== Os04g0461100, OSJNBa0072F16.12 protein, Oryza sativa ==

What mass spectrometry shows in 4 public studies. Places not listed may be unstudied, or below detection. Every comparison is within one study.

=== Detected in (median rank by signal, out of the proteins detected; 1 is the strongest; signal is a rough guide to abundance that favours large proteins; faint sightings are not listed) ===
- seedling — no. 1000 of 4200 (1 study)
- leaf — no. 2100 of 8900 (2 studies, 760 to 3500)
- shoot — no. 1900 of 4300 (1 study)
- shoot (Oryza sativa with Rhizoctonia solani) — no. 1900 of 4300 (1 study)